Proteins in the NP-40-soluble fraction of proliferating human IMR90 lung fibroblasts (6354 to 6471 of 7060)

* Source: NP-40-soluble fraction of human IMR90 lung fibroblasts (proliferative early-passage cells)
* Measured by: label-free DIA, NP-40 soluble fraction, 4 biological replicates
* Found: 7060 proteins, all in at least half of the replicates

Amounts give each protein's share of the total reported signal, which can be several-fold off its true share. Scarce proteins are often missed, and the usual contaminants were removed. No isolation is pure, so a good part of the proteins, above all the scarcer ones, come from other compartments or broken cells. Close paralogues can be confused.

{"symbol": "HYAL2", "name": "Hyaluronidase-2", "amount (ppm)": 6.6, "annotated in": "cell membrane"}
{"symbol": "SELENON", "name": "Selenoprotein N", "amount (ppm)": 6.6, "annotated in": "endoplasmic reticulum"}
{"symbol": "MKRN2", "name": "E3 ubiquitin-protein ligase makorin-2", "amount (ppm)": 6.6, "annotated in": "cytoplasm and nucleus"}
{"symbol": "PHF3", "name": "PHD finger protein 3", "amount (ppm)": 6.6, "annotated in": ""}
{"symbol": "PEX5", "name": "Peroxisomal targeting signal 1 receptor", "amount (ppm)": 6.6, "annotated in": "cytoplasm and cytosol"}
{"symbol": "AKAP8", "name": "A-kinase anchor protein 8", "amount (ppm)": 6.6, "annotated in": "nucleus and nucleolus"}
{"symbol": "CEP112", "name": "Centrosomal protein of 112 kDa", "amount (ppm)": 6.6, "annotated in": "cytoplasm and cytoskeleton"}
{"symbol": "PBX1", "name": "Pre-B-cell leukemia transcription factor 1", "amount (ppm)": 6.6, "annotated in": "nucleus"}
{"symbol": "SNX14", "name": "Sorting nexin-14", "amount (ppm)": 6.5, "annotated in": "lysosome and late endosome membrane"}
{"symbol": "CCDC97", "name": "Coiled-coil domain-containing protein 97", "amount (ppm)": 6.5, "annotated in": "nucleus"}
{"symbol": "SEC61A2", "name": "Protein transport protein Sec61 subunit alpha isoform 2", "amount (ppm)": 6.5, "annotated in": "endoplasmic reticulum"}
{"symbol": "GTF2H1", "name": "General transcription factor IIH subunit 1", "amount (ppm)": 6.5, "annotated in": "nucleus"}
{"symbol": "NFAT5", "name": "Nuclear factor of activated T-cells 5", "amount (ppm)": 6.5, "annotated in": "nucleus and cytoplasm"}
{"symbol": "NXT2", "name": "NTF2-related export protein 2", "amount (ppm)": 6.5, "annotated in": "nucleus and cytoplasm"}
{"symbol": "TAPBPL", "name": "Tapasin-related protein", "amount (ppm)": 6.5, "annotated in": "cell membrane and endoplasmic reticulum"}
{"symbol": "IPO13", "name": "Importin-13", "amount (ppm)": 6.5, "annotated in": "cytoplasm and nucleus"}
{"symbol": "DIP2A", "name": "Disco-interacting protein 2 homolog A", "amount (ppm)": 6.5, "annotated in": "cell membrane and mitochondrion"}
{"symbol": "C1RL", "name": "Complement C1r subcomponent-like protein", "amount (ppm)": 6.4, "annotated in": "secreted"}
{"symbol": "TRIM3", "name": "Tripartite motif-containing protein 3", "amount (ppm)": 6.4, "annotated in": "cytoplasm and early endosome"}
{"symbol": "MASTL", "name": "Serine/threonine-protein kinase greatwall", "amount (ppm)": 6.4, "annotated in": "cytoplasm and cytoskeleton"}
{"symbol": "FAM83G", "name": "Protein FAM83G", "amount (ppm)": 6.4, "annotated in": "cytoplasm and cytosol"}
{"symbol": "CRYBG3", "name": "Very large A-kinase anchor protein", "amount (ppm)": 6.4, "annotated in": ""}
{"symbol": "LTBR", "name": "Tumor necrosis factor receptor superfamily member 3", "amount (ppm)": 6.4, "annotated in": "membrane"}
{"symbol": "SMG8", "name": "Nonsense-mediated mRNA decay factor SMG8", "amount (ppm)": 6.4, "annotated in": ""}
{"symbol": "POLR1G", "name": "DNA-directed RNA polymerase I subunit RPA34", "amount (ppm)": 6.4, "annotated in": "nucleus and nucleolus"}
{"symbol": "PRADC1", "name": "Protease-associated domain-containing protein 1", "amount (ppm)": 6.4, "annotated in": "secreted"}
{"symbol": "JAG1", "name": "Protein jagged-1", "amount (ppm)": 6.3, "annotated in": "membrane and cell membrane"}
{"symbol": "BCL3", "name": "B-cell lymphoma 3 protein", "amount (ppm)": 6.3, "annotated in": "nucleus and cytoplasm"}
{"symbol": "KDM1B", "name": "Lysine-specific histone demethylase 2", "amount (ppm)": 6.3, "annotated in": "nucleus and chromosome"}
{"symbol": "CCDC32", "name": "Coiled-coil domain-containing protein 32", "amount (ppm)": 6.3, "annotated in": "membrane and coated pit"}
{"symbol": "WDR33", "name": "pre-mRNA 3' end processing protein WDR33", "amount (ppm)": 6.3, "annotated in": "nucleus"}
{"symbol": "MAGI2", "name": "Membrane-associated guanylate kinase, WW and PDZ domain-containing protein 2", "amount (ppm)": 6.3, "annotated in": "cytoplasm and late endosome"}
{"symbol": "NOPCHAP1", "name": "NOP protein chaperone 1", "amount (ppm)": 6.3, "annotated in": "nucleus"}
{"symbol": "TAF4", "name": "Transcription initiation factor TFIID subunit 4", "amount (ppm)": 6.3, "annotated in": "nucleus"}
{"symbol": "DNAAF5", "name": "Dynein axonemal assembly factor 5", "amount (ppm)": 6.3, "annotated in": "cytoplasm and dynein axonemal particle"}
{"symbol": "SPATA18", "name": "Mitochondria-eating protein", "amount (ppm)": 6.3, "annotated in": "cytoplasm and cytosol"}
{"symbol": "GPRASP2", "name": "G-protein coupled receptor-associated sorting protein 2", "amount (ppm)": 6.3, "annotated in": ""}
{"symbol": "PJA2", "name": "E3 ubiquitin-protein ligase Praja-2", "amount (ppm)": 6.3, "annotated in": "cytoplasm and cell membrane"}
{"symbol": "ABCC5", "name": "ATP-binding cassette sub-family C member 5", "amount (ppm)": 6.3, "annotated in": "basolateral cell membrane and Golgi"}
{"symbol": "DDX19B", "name": "ATP-dependent RNA helicase DDX19B", "amount (ppm)": 6.3, "annotated in": "cytoplasm and nucleus"}
{"symbol": "BCAS3", "name": "BCAS3 microtubule associated cell migration factor", "amount (ppm)": 6.2, "annotated in": "nucleus and cytoplasm"}
{"symbol": "PPHLN1", "name": "Periphilin 1", "amount (ppm)": 6.2, "annotated in": ""}
{"symbol": "RDH10", "name": "Retinol dehydrogenase 10", "amount (ppm)": 6.2, "annotated in": "microsome membrane and endoplasmic reticulum"}
{"symbol": "IFIT3", "name": "Interferon-induced protein with tetratricopeptide repeats 3", "amount (ppm)": 6.2, "annotated in": "cytoplasm and mitochondrion"}
{"symbol": "CWC25", "name": "Pre-mRNA-splicing factor CWC25 homolog", "amount (ppm)": 6.2, "annotated in": "nucleus"}
{"symbol": "PTPMT1", "name": "Phosphatidylglycerophosphatase and protein-tyrosine phosphatase 1", "amount (ppm)": 6.2, "annotated in": "mitochondrion"}
{"symbol": "NIPA1", "name": "Magnesium transporter NIPA1", "amount (ppm)": 6.1, "annotated in": "cell membrane and early endosome"}
{"symbol": "RRP1", "name": "Ribosomal RNA processing protein 1 homolog A", "amount (ppm)": 6.1, "annotated in": "nucleus and nucleolus"}
{"symbol": "CKAP2", "name": "Cytoskeleton-associated protein 2", "amount (ppm)": 6.1, "annotated in": "cytoplasm and cytoskeleton"}
{"symbol": "LETMD1", "name": "LETM1 domain-containing protein 1", "amount (ppm)": 6.1, "annotated in": "mitochondrion and nucleus"}
{"symbol": "RRP12", "name": "RRP12-like protein", "amount (ppm)": 6.1, "annotated in": "nucleus and nucleolus"}
{"symbol": "RHOT2", "name": "Mitochondrial Rho GTPase 2", "amount (ppm)": 6.1, "annotated in": "mitochondrion"}
{"symbol": "CRTC2", "name": "CREB-regulated transcription coactivator 2", "amount (ppm)": 6.1, "annotated in": "cytoplasm and nucleus"}
{"symbol": "USP12", "name": "Ubiquitin carboxyl-terminal hydrolase 12", "amount (ppm)": 6.1, "annotated in": "nucleus and cytoplasm"}
{"symbol": "AGGF1", "name": "Angiogenic factor with G patch and FHA domains 1", "amount (ppm)": 6.1, "annotated in": "cytoplasm and secreted"}
{"symbol": "PSG4", "name": "Pregnancy-specific beta-1-glycoprotein 4", "amount (ppm)": 6, "annotated in": "secreted"}
{"symbol": "GJC1", "name": "Gap junction gamma-1 protein", "amount (ppm)": 6, "annotated in": "cell membrane and cell junction"}
{"symbol": "MTMR3", "name": "Phosphatidylinositol-3,5-bisphosphate 3-phosphatase MTMR3", "amount (ppm)": 6, "annotated in": "cytoplasm and cytosol"}
{"symbol": "HPS5", "name": "BLOC-2 complex member HPS5", "amount (ppm)": 6, "annotated in": "cytoplasm and cytosol"}
{"symbol": "NF1", "name": "Neurofibromin", "amount (ppm)": 5.9, "annotated in": "nucleus and nucleolus"}
{"symbol": "HMG20A", "name": "High mobility group protein 20A", "amount (ppm)": 5.9, "annotated in": "nucleus"}
{"symbol": "EFEMP1", "name": "EGF-containing fibulin-like extracellular matrix protein 1", "amount (ppm)": 5.9, "annotated in": "secreted and extracellular space"}
{"symbol": "SUN2", "name": "SUN domain-containing protein 2", "amount (ppm)": 5.9, "annotated in": "nucleus and endosome membrane"}
{"symbol": "TAF8", "name": "Transcription initiation factor TFIID subunit 8", "amount (ppm)": 5.9, "annotated in": "nucleus and cytoplasm"}
{"symbol": "SPEN", "name": "Msx2-interacting protein", "amount (ppm)": 5.9, "annotated in": "nucleus"}
{"symbol": "CERS1", "name": "Ceramide synthase 1", "amount (ppm)": 5.9, "annotated in": "endoplasmic reticulum"}
{"symbol": "SMG5", "name": "Nonsense-mediated mRNA decay factor SMG5", "amount (ppm)": 5.9, "annotated in": "cytoplasm and nucleus"}
{"symbol": "POLR3A", "name": "DNA-directed RNA polymerase III subunit RPC1", "amount (ppm)": 5.9, "annotated in": "nucleus and cytoplasm"}
{"symbol": "CTNNBIP1", "name": "Beta-catenin-interacting protein 1", "amount (ppm)": 5.8, "annotated in": "cytoplasm and nucleus"}
{"symbol": "PXYLP1", "name": "2-phosphoxylose phosphatase 1", "amount (ppm)": 5.8, "annotated in": "Golgi"}
{"symbol": "ESF1", "name": "ESF1 homolog", "amount (ppm)": 5.8, "annotated in": "nucleus and nucleolus"}
{"symbol": "HEATR5A", "name": "HEAT repeat-containing protein 5A", "amount (ppm)": 5.8, "annotated in": ""}
{"symbol": "SOWAHC", "name": "Ankyrin repeat domain-containing protein SOWAHC", "amount (ppm)": 5.8, "annotated in": ""}
{"symbol": "BORCS8", "name": "BLOC-1-related complex subunit 8", "amount (ppm)": 5.8, "annotated in": "lysosome"}
{"symbol": "WDFY2", "name": "WD repeat and FYVE domain-containing protein 2", "amount (ppm)": 5.8, "annotated in": "endosome and early endosome"}
{"symbol": "EP400", "name": "E1A-binding protein p400", "amount (ppm)": 5.8, "annotated in": "nucleus"}
{"symbol": "WDR41", "name": "WD repeat-containing protein 41", "amount (ppm)": 5.8, "annotated in": "cytoplasm"}
{"symbol": "CRBN", "name": "Protein cereblon", "amount (ppm)": 5.8, "annotated in": "cytoplasm and nucleus"}
{"symbol": "SNRPB", "name": "Small nuclear ribonucleoprotein-associated proteins B and B'", "amount (ppm)": 5.8, "annotated in": "cytoplasm and cytosol"}
{"symbol": "SHROOM3", "name": "Protein Shroom3", "amount (ppm)": 5.8, "annotated in": "cell junction and adherens junction"}
{"symbol": "GPRIN1", "name": "G protein-regulated inducer of neurite outgrowth 1", "amount (ppm)": 5.8, "annotated in": "cell membrane and cell projection"}
{"symbol": "DXO", "name": "Decapping and exoribonuclease protein", "amount (ppm)": 5.8, "annotated in": "nucleus"}
{"symbol": "AP4E1", "name": "AP-4 complex subunit epsilon-1", "amount (ppm)": 5.7, "annotated in": "Golgi"}
{"symbol": "OSBPL5", "name": "Oxysterol-binding protein-related protein 5", "amount (ppm)": 5.7, "annotated in": "endoplasmic reticulum"}
{"symbol": "ZSCAN18", "name": "Zinc finger and SCAN domain-containing protein 18", "amount (ppm)": 5.7, "annotated in": "nucleus"}
{"symbol": "POLE", "name": "DNA polymerase epsilon catalytic subunit A", "amount (ppm)": 5.7, "annotated in": "nucleus"}
{"symbol": "TUT7", "name": "Terminal uridylyltransferase 7", "amount (ppm)": 5.7, "annotated in": "cytoplasm"}
{"symbol": "SCAI", "name": "Protein SCAI", "amount (ppm)": 5.7, "annotated in": "membrane and nucleus"}
{"symbol": "ANO8", "name": "Anoctamin-8", "amount (ppm)": 5.7, "annotated in": "cell membrane"}
{"symbol": "TMEM209", "name": "Transmembrane protein 209", "amount (ppm)": 5.7, "annotated in": "membrane and nucleus"}
{"symbol": "WASHC2C", "name": "WASH complex subunit 2C", "amount (ppm)": 5.7, "annotated in": "early endosome membrane and cell membrane"}
{"symbol": "FLRT3", "name": "Leucine-rich repeat transmembrane protein FLRT3", "amount (ppm)": 5.7, "annotated in": "cell membrane and presynaptic cell membrane"}
{"symbol": "FNDC3A", "name": "Fibronectin type-III domain-containing protein 3A", "amount (ppm)": 5.7, "annotated in": "Golgi"}
{"symbol": "PPP2R5B", "name": "Serine/threonine-protein phosphatase 2A 56 kDa regulatory subunit beta isoform", "amount (ppm)": 5.7, "annotated in": "cytoplasm"}
{"symbol": "DMXL2", "name": "DmX-like protein 2", "amount (ppm)": 5.7, "annotated in": "cytoplasmic vesicle and secretory vesicle"}
{"symbol": "LTO1", "name": "LTO1 maturation factor of ABCE1", "amount (ppm)": 5.6, "annotated in": ""}
{"symbol": "LOXL1", "name": "Lysyl oxidase homolog 1", "amount (ppm)": 5.6, "annotated in": "secreted and extracellular space"}
{"symbol": "BAG4", "name": "BAG family molecular chaperone regulator 4", "amount (ppm)": 5.6, "annotated in": "cytoplasm"}
{"symbol": "DDX52", "name": "Probable ATP-dependent RNA helicase DDX52", "amount (ppm)": 5.6, "annotated in": "nucleus and nucleolus"}
{"symbol": "HPS3", "name": "BLOC-2 complex member HPS3", "amount (ppm)": 5.6, "annotated in": "cytoplasm and cytosol"}
{"symbol": "MBTPS1", "name": "Membrane-bound transcription factor site-1 protease", "amount (ppm)": 5.6, "annotated in": "endoplasmic reticulum and Golgi"}
{"symbol": "GMIP", "name": "GEM-interacting protein", "amount (ppm)": 5.6, "annotated in": ""}
{"symbol": "APBB1", "name": "Amyloid beta precursor protein binding family B member 1", "amount (ppm)": 5.6, "annotated in": ""}
{"symbol": "HSPA1L", "name": "Heat shock 70 kDa protein 1-like", "amount (ppm)": 5.6, "annotated in": ""}
{"symbol": "IFT81", "name": "Intraflagellar transport protein 81 homolog", "amount (ppm)": 5.5, "annotated in": "cell projection and cilium"}
{"symbol": "ARAP3", "name": "Arf-GAP with Rho-GAP domain, ANK repeat and PH domain-containing protein 3", "amount (ppm)": 5.5, "annotated in": "cytoplasm and cytoskeleton"}
{"symbol": "AP5Z1", "name": "AP-5 complex subunit zeta-1", "amount (ppm)": 5.5, "annotated in": "cytoplasm and nucleus"}
{"symbol": "BRAT1", "name": "Integrator complex assembly factor BRAT1", "amount (ppm)": 5.5, "annotated in": "nucleus and cytoplasm"}
{"symbol": "PAXBP1", "name": "PAX3- and PAX7-binding protein 1", "amount (ppm)": 5.5, "annotated in": "nucleus"}
{"symbol": "WRAP53", "name": "Telomerase Cajal body protein 1", "amount (ppm)": 5.4, "annotated in": "nucleus and cajal body"}
{"symbol": "CEP120", "name": "Centrosomal protein of 120 kDa", "amount (ppm)": 5.4, "annotated in": "cytoplasm and cytoskeleton"}
{"symbol": "PSD3", "name": "PH and SEC7 domain-containing protein 3", "amount (ppm)": 5.4, "annotated in": "cell membrane and cell projection"}
{"symbol": "SLTM", "name": "SAFB-like transcription modulator", "amount (ppm)": 5.4, "annotated in": "nucleus"}
{"symbol": "GSTCD", "name": "Glutathione S-transferase C-terminal domain-containing protein", "amount (ppm)": 5.4, "annotated in": "cytoplasm"}
{"symbol": "DDX56", "name": "Probable ATP-dependent RNA helicase DDX56", "amount (ppm)": 5.4, "annotated in": "nucleus and nucleolus"}
{"symbol": "FBXO42", "name": "F-box only protein 42", "amount (ppm)": 5.4, "annotated in": ""}
{"symbol": "VEGFC", "name": "Vascular endothelial growth factor C", "amount (ppm)": 5.4, "annotated in": "secreted"}
{"symbol": "FAM171A1", "name": "Protein FAM171A1", "amount (ppm)": 5.4, "annotated in": "cell membrane"}